**Gallus gallus SMC5, Structural maintenance of chromosomes protein 5**

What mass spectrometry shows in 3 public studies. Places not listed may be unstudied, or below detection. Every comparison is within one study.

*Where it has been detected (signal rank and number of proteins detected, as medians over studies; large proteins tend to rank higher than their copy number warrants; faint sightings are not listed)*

* DT40 cells | rank 1900 of 6100 (1 study)
* bursa of Fabricius (Gallus gallus with Reticuloendotheliosis virus) | rank 2100 of 5600 (1 study)

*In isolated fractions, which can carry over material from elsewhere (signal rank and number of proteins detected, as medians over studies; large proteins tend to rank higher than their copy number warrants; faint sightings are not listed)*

* DT40 cells, chromatin | rank 1100 of 4200 (1 study)